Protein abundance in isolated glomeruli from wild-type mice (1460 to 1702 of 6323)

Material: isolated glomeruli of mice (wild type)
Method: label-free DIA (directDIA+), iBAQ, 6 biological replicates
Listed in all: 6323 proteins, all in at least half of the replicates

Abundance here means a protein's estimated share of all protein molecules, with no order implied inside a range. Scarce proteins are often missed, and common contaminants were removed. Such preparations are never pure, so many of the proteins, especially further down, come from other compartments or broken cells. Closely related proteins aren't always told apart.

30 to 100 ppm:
symbol	protein_name	usual_location
Aarsd1	Alanyl-tRNA editing protein Aarsd1	cytoplasm
Ablim1	Actin-binding LIM protein 1	cytoplasm and cytoskeleton
Acaa1a	3-ketoacyl-CoA thiolase A, peroxisomal	peroxisome
Acot2	Acyl-coenzyme A thioesterase 2, mitochondrial	mitochondrion
Adsl	Adenylosuccinate lyase	
Adss2	Adenylosuccinate synthetase isozyme 2	cytoplasm and mitochondrion
Afap1l2	Actin filament-associated protein 1-like 2	cytoplasm
Agfg1	Arf-GAP domain and FG repeat-containing protein 1	nucleus and cytoplasmic vesicle
Agfg2	Arf-GAP domain and FG repeat-containing protein 2	
Akap8	A-kinase anchor protein 8	nucleus and nucleolus
Aldh7a1	Alpha-aminoadipic semialdehyde dehydrogenase	cytoplasm and cytosol
Amacr	Alpha-methylacyl-CoA racemase	peroxisome and mitochondrion
Ap2a2	AP-2 complex subunit alpha-2	cell membrane and membrane
Ap3b1	AP-3 complex subunit beta-1	cytoplasmic vesicle and clathrin-coated vesicle membrane
Apmap	Adipocyte plasma membrane-associated protein	membrane
Apoo	MICOS complex subunit Mic26	mitochondrion and endoplasmic reticulum
App	Amyloid-beta precursor protein	cell membrane and membrane
Arfgap2	ADP-ribosylation factor GTPase-activating protein 2	cytoplasm and Golgi
Arhgef1	Rho guanine nucleotide exchange factor 1	cytoplasm and membrane
Arhgef15	Rho guanine nucleotide exchange factor 15	cell projection and dendrite
Arl3	ADP-ribosylation factor-like protein 3	Golgi and cytoplasm
Arl6ip6	ADP-ribosylation factor-like protein 6-interacting protein 6	nucleus
Asph	Aspartyl/asparaginyl beta-hydroxylase	endoplasmic reticulum and sarcoplasmic reticulum membrane
Asrgl1	Isoaspartyl peptidase/L-asparaginase	cytoplasm
Atad3a	ATPase family AAA domain-containing protein 3A	mitochondrion
Ate1	Arginyl-tRNA--protein transferase 1	nucleus and cytoplasm
Atp6v1a	V-type proton ATPase catalytic subunit A	cytoplasm and cytosol
Bacc1	BPTF-associated chromatin complex component 1	nucleus
Bax	Apoptosis regulator BAX	mitochondrion and cytoplasm
Bckdha	2-oxoisovalerate dehydrogenase subunit alpha, mitochondrial	mitochondrion
Bdh1	D-beta-hydroxybutyrate dehydrogenase, mitochondrial	mitochondrion
Bles03	UPF0696 protein C11orf68 homolog	
Bloc1s3	Biogenesis of lysosome-related organelles complex 1 subunit 3	cytoplasm
Bphl	Serine hydrolase BPHL	mitochondrion
C1qbp	Complement component 1 Q subcomponent-binding protein, mitochondrial	mitochondrion and nucleus
Caprin1	Caprin-1	cytoplasm and cytoplasmic ribonucleoprotein granule
Cd47	Leukocyte surface antigen CD47	cell membrane
Cdc42bpb	Serine/threonine-protein kinase MRCK beta	cytoplasm and cell membrane
Cdc5l	Cell division cycle 5-like protein	nucleus and cytoplasm
Cdv3	Protein CDV3	cytoplasm
Cilk1	Serine/threonine-protein kinase ICK	cytoplasm and cytosol
Col4a5	Col4a5 protein	
Commd3	COMM domain-containing protein 3	cytoplasm and nucleus
Creld1	Protein disulfide isomerase Creld1	membrane
Cryl1	Lambda-crystallin homolog	cytoplasm
Cwc15	Spliceosome-associated protein CWC15 homolog	nucleus
Cxadr	Coxsackievirus and adenovirus receptor homolog	cell membrane and basolateral cell membrane
Cyc1	Cytochrome c1, heme protein, mitochondrial	mitochondrion
Ddi2	Protein DDI1 homolog 2	cytoplasm and cytosol
Ddost	Dolichyl-diphosphooligosaccharide--protein glycosyltransferase 48 kDa subunit	endoplasmic reticulum
Ddx23	RNA helicase	
Ddx42	ATP-dependent RNA helicase DDX42	cytoplasm and nucleus
Dnajc3	DnaJ homolog subfamily C member 3	endoplasmic reticulum
Dnttip1	Deoxynucleotidyltransferase terminal-interacting protein 1	nucleus
Dpf2	Zinc finger protein ubi-d4	nucleus and cytoplasm
Dynll1	Dynein light chain 1, cytoplasmic	cytoplasm and cytoskeleton
Efnb1	Ephrin-B1	cell membrane and membrane raft
Efnb2	Ephrin-B2	cell membrane and cell junction
Eif2s1	Eukaryotic translation initiation factor 2 subunit 1	cytoplasm and stress granule
Eif4g1	Eukaryotic translation initiation factor 4 gamma 1	cytoplasm and nucleus
Eif6	Eukaryotic translation initiation factor 6	cytoplasm and nucleus
Emd	Emerin	nucleus
Entpd1	Ectonucleoside triphosphate diphosphohydrolase 1	membrane and caveola
Eps15l1	Epidermal growth factor receptor substrate 15-like 1	cell membrane and nucleus
Erlin2	Erlin-2	endoplasmic reticulum
Esyt2	Extended synaptotagmin-2	cell membrane and endoplasmic reticulum
Exosc4	Exosome complex component RRP41	cytoplasm and nucleus
Fah	Fumarylacetoacetase	
Fam167b	Protein FAM167B	
Farsa	Phenylalanine--tRNA ligase alpha subunit	cytoplasm
Farsb	Phenylalanine--tRNA ligase beta subunit	cytoplasm
Fdx1	Adrenodoxin, mitochondrial	mitochondrion
Fdxr	NADPH:adrenodoxin oxidoreductase, mitochondrial	mitochondrion
Fip1l1	Pre-mRNA 3'-end-processing factor FIP1	nucleus
Fn3krp	Ketosamine-3-kinase	
G6pdx	Glucose-6-phosphate 1-dehydrogenase X	cytoplasm and cytosol
Gart	Trifunctional purine biosynthetic protein adenosine-3	
Gclm	Glutamate--cysteine ligase regulatory subunit	
Get3	ATPase GET3	cytoplasm and endoplasmic reticulum
Gga1	ADP-ribosylation factor-binding protein GGA1	Golgi and endosome membrane
Gimap8	GTPase IMAP family member 8	endoplasmic reticulum and Golgi
Glg1	Golgi apparatus protein 1	cell membrane and Golgi
Gmps	GMP synthase [glutamine-hydrolyzing]	cytoplasm and cytosol
Gnaq	Guanine nucleotide-binding protein G(q) subunit alpha	cell membrane and Golgi
H2-K1	H-2 class I histocompatibility antigen, K-B alpha chain	membrane
Hao2	2-Hydroxyacid oxidase 2	peroxisome
Hbb-bs	Beta-globin	
Hibch	3-hydroxyisobutyryl-CoA hydrolase, mitochondrial	mitochondrion
Hook3	Protein Hook homolog 3	cytoplasm and cytoskeleton
Hp	Haptoglobin	secreted
Hpcal1	Hippocalcin-like protein 1	membrane
Hs1bp3	HCLS1-binding protein 3	
Hspb8	Heat shock protein beta-8	cytoplasm and nucleus
Hsph1	Heat shock protein 105 kDa	cytoplasm and nucleus
Ilf3	Interleukin enhancer-binding factor 3	nucleus and nucleolus
Irf2bpl	Probable E3 ubiquitin-protein ligase IRF2BPL	nucleus
Kcmf1	E3 ubiquitin-protein ligase KCMF1	cytoplasm and late endosome
Klc2	Kinesin light chain 2	cytoplasm and cytoskeleton
Kpnb1	Importin subunit beta-1	cytoplasm and nucleus
Ktn1	Kinectin	endoplasmic reticulum
Lactb2	Endoribonuclease LACTB2	mitochondrion
Lama4	Laminin subunit alpha-4	secreted and extracellular space
Lamp2	Lysosome-associated membrane glycoprotein 2	lysosome and endosome membrane
Ldhb	L-lactate dehydrogenase B chain	cytoplasm and mitochondrion
Letm1	Mitochondrial proton/calcium exchanger protein	mitochondrion
Limd1	LIM domain-containing protein 1	cytoplasm and nucleus
Llgl2	LLGL scribble cell polarity complex component 2	cytoplasm
Lonp1	Lon protease homolog, mitochondrial	mitochondrion
Lrch1	Leucine-rich repeat and calponin homology domain-containing protein 1	cytoplasm
Lrrc57	Leucine-rich repeat-containing protein 57	membrane
Lrrfip2	Leucine-rich repeat flightless-interacting protein 2	
Lsm1	U6 snRNA-associated Sm-like protein LSm1	cytoplasm and p-body
Lypla2	Acyl-protein thioesterase 2	cytoplasm
Lzic	Protein LZIC	
Lztfl1	Leucine zipper transcription factor-like protein 1	cytoplasm
Map7d1	MAP7 domain-containing protein 1	cytoplasm and cytoskeleton
Mbl1	Mannose-binding protein A	secreted
Mbnl1	Muscleblind-like protein 1	nucleus and cytoplasm
Mccc2	Methylcrotonoyl-CoA carboxylase beta chain, mitochondrial	mitochondrion
Mcrip1	Mapk-regulated corepressor-interacting protein 1	nucleus and cytoplasm
Mfge8	Lactadherin	membrane and secreted
Mrpl24	Large ribosomal subunit protein uL24m	mitochondrion
Mrps16	Small ribosomal subunit protein bS16m	mitochondrion
Mrps21	Small ribosomal subunit protein bS21m	mitochondrion
Mtch2	Mitochondrial carrier homolog 2	mitochondrion
Mtss1	Protein MTSS 1	cytoplasm and cytoskeleton
Myadm	Myeloid-associated differentiation marker	membrane
Naa10	N-alpha-acetyltransferase 10	cytoplasm and nucleus
Nampt	Nicotinamide phosphoribosyltransferase	nucleus and cytoplasm
Natd1	Protein NATD1	
Naxd	ATP-dependent (S)-NAD(P)H-hydrate dehydratase	mitochondrion
Ndufa4l2	NADH dehydrogenase [ubiquinone] 1 alpha subcomplex subunit 4-like 2	
Nedd4	E3 ubiquitin-protein ligase NEDD4	cytoplasm and nucleus
Nop58	Nucleolar protein 58	nucleus and nucleolus
Nova2	RNA-binding protein Nova-2	nucleus
Npc2	NPC intracellular cholesterol transporter 2	secreted and endoplasmic reticulum
Npr3	Atrial natriuretic peptide receptor 3	cell membrane
Nrf1	Nuclear respiratory factor 1	nucleus
Nutf2	Nuclear transport factor 2	cytoplasm and cytosol
Ovca2	Esterase OVCA2	
Paics	Bifunctional phosphoribosylaminoimidazole carboxylase/phosphoribosylaminoimidazole succinocarboxamide synthetase	
Pfn2	Profilin-2	cytoplasm and cytoskeleton
Picalm	Phosphatidylinositol-binding clathrin assembly protein	cell membrane and membrane
Pip4p1	Type 1 phosphatidylinositol 4,5-bisphosphate 4-phosphatase	late endosome membrane and lysosome
Pip4p2	Type 2 phosphatidylinositol 4,5-bisphosphate 4-phosphatase	late endosome membrane and lysosome
Pir	Pirin	nucleus and cytoplasm
Plxnd1	Plexin-D1	cell membrane and cell projection
Ppie	Peptidyl-prolyl cis-trans isomerase E	nucleus
Ppif	Peptidyl-prolyl cis-trans isomerase F, mitochondrial	mitochondrion
Ppil1	Peptidyl-prolyl cis-trans isomerase-like 1	nucleus
Ppm1a	Protein phosphatase 1A	nucleus and cytoplasm
Ppp1r18	Phostensin	cytoplasm and cytoskeleton
Prdx4	Peroxiredoxin-4	cytoplasm and endoplasmic reticulum
Preb	Guanine nucleotide-exchange factor SEC12	endoplasmic reticulum and nucleus
Prg2	Bone marrow proteoglycan	secreted
Prkci	Protein kinase C iota type	cytoplasm and membrane
Prpf3	U4/U6 small nuclear ribonucleoprotein Prp3	nucleus
Prpf4	U4/U6 small nuclear ribonucleoprotein Prp4	nucleus
Prpf6	Pre-mRNA-processing factor 6	nucleus and nucleoplasm
Prr14	Proline-rich protein 14	chromosome and nucleus
Pttg1ip	Pituitary tumor-transforming gene 1 protein-interacting protein	cell membrane and cytoplasm
Pycr2	Pyrroline-5-carboxylate reductase 2	cytoplasm and mitochondrion
Pym1	Partner of Y14 and mago	cytoplasm and nucleus
Q6PIU9	Uncharacterized protein FLJ45252 homolog	
Q9D937	Uncharacterized protein C11orf98 homolog	
Qars1	Glutamine--tRNA ligase	cytoplasm and cytosol
Rab8a	Ras-related protein Rab-8A	cell membrane and Golgi
Ramp2	Receptor activity-modifying protein 2	cell membrane
Rbm22	Pre-mRNA-splicing factor RBM22	nucleus and cytoplasm
Rbm42	RNA-binding protein 42	nucleus and cytoplasm
Rcc1	Regulator of chromosome condensation	nucleus and chromosome
Ripor1	Rho family-interacting cell polarization regulator 1	cytoplasm and Golgi
S100a16	Protein S100-A16	nucleus and nucleolus
Scamp3	Secretory carrier-associated membrane protein 3	membrane
Sccpdh	Saccharopine dehydrogenase-like oxidoreductase	
Scly	Selenocysteine lyase	cytoplasm and cytosol
Selenom	Selenoprotein M	cytoplasm and perinuclear region
Septin5	Septin-5	cytoplasm and cytoskeleton
Serbp1	SERPINE1 mRNA-binding protein 1	cytoplasm and nucleus
Shroom2	Protein Shroom2	apical cell membrane and cell junction
Sipa1	Signal-induced proliferation-associated protein 1	nucleus and cytoplasm
Slc25a12	Electrogenic aspartate/glutamate antiporter SLC25A12, mitochondrial	mitochondrion
Slc44a2	Choline transporter-like protein 2	cell membrane and mitochondrion
Slirp	SRA stem-loop-interacting RNA-binding protein, mitochondrial	mitochondrion and nucleus
Smap1	Stromal membrane-associated protein 1	cell membrane
Smtn	Smoothelin	cytoplasm and cytoskeleton
Snrnp27	U4/U6.U5 small nuclear ribonucleoprotein 27 kDa protein	nucleus
Snrnp40	U5 small nuclear ribonucleoprotein 40 kDa protein	nucleus
Snrpc	U1 small nuclear ribonucleoprotein C	nucleus
Snx27	Sorting nexin-27	early endosome membrane and cytoplasm
Snx9	Sorting nexin-9	cytoplasmic vesicle membrane and cell membrane
Spcs2	Signal peptidase complex subunit 2	endoplasmic reticulum
Spin1	Spindlin-1	nucleus and cytoplasm
Sqor	Sulfide:quinone oxidoreductase, mitochondrial	mitochondrion
Srgap1	SLIT-ROBO Rho GTPase-activating protein 1	
Srgap2	SLIT-ROBO Rho GTPase-activating protein 2	cell membrane and cell projection
Srsf4	Serine/arginine-rich splicing factor 4	nucleus
Srsf6	Serine/arginine-rich splicing factor 6	nucleus
Stoml2	Stomatin-like protein 2, mitochondrial	cell membrane and mitochondrion
Stx16	Syntaxin-16	Golgi
Stxbp2	Syntaxin-binding protein 2	
Sugt1	Protein SGT1 homolog	cytoplasm and nucleus
Sult1c2	Sulfotransferase 1C2	cytoplasm and lysosome
Tcerg1	Transcription elongation regulator 1	nucleus
Tcim	Transcriptional and immune response regulator	cytoplasm and nucleus
Tfam	Transcription factor A, mitochondrial	mitochondrion and nucleus
Tha1	L-threonine aldolase	
Thap11	THAP domain-containing protein 11	nucleus and cytoplasm
Timm10	Mitochondrial import inner membrane translocase subunit Tim10	mitochondrion
Timm10b	Mitochondrial import inner membrane translocase subunit Tim10 B	mitochondrion
Tor1aip1	Torsin-1A-interacting protein 1	nucleus
Trim3	Tripartite motif-containing protein 3	cytoplasm and early endosome
Tsen34	tRNA-splicing endonuclease subunit Sen34	nucleus and nucleolus
Tsg101	Tumor susceptibility gene 101 protein	cytoplasm and early endosome membrane
Tspan8	Tetraspanin-8	cell membrane
Ttc9c	Tetratricopeptide repeat protein 9C	
Ttr	Transthyretin	secreted
Ubtf	Nucleolar transcription factor 1	nucleus and nucleolus
Uchl3	Ubiquitin carboxyl-terminal hydrolase isozyme L3	cytoplasm
Uqcc2	Ubiquinol-cytochrome c reductase complex assembly factor 2	mitochondrion
Zc2hc1a	Zinc finger C2HC domain-containing protein 1A	
Zfyve21	Zinc finger FYVE domain-containing protein 21	cell junction and focal adhesion

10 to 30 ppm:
symbol	name	usual_location
Acly	ATP-citrate synthase	cytoplasm and cytosol
Afdn	Afadin	cell junction and adherens junction
Cfap418	Cilia- and flagella-associated protein 418	cytoplasm and photoreceptor inner segment
Chd4	Chromodomain-helicase-DNA-binding protein 4	nucleus and cytoplasm
Chp1	Calcineurin B homologous protein 1	nucleus and cytoplasm
Clip1	CAP-Gly domain-containing linker protein 1	cytoplasm and cytoskeleton
Cpsf7	Cleavage and polyadenylation specificity factor subunit 7	nucleus and cytoplasm
Enah	Protein enabled homolog	cytoplasm and cytoskeleton
Fahd2a	Oxaloacetate tautomerase Fahd2a, mitochondrial	mitochondrion
Gsk3b	Glycogen synthase kinase-3 beta	cytoplasm and nucleus
Idh3b	Isocitrate dehydrogenase	
Ipo5	Importin-5	cytoplasm and nucleus
Mrpl12	Large ribosomal subunit protein bL12m	mitochondrion
Niban2	Protein Niban 2	cytoplasm and cytosol
Oat	Ornithine aminotransferase, mitochondrial	mitochondrion
Sap18	Histone deacetylase complex subunit SAP18	nucleus and cytoplasm
Smarca2	SWI/SNF-related matrix-associated actin-dependent regulator of chromatin subfamily A member 2	nucleus
Tcp1	T-complex protein 1 subunit alpha	cytoplasm and cytosol
Ubxn4	UBX domain-containing protein 4	endoplasmic reticulum and nucleus
Unc119b	Protein unc-119 homolog B	cell projection and cilium
Wipf3	WAS/WASL-interacting protein family member 3	cytoplasm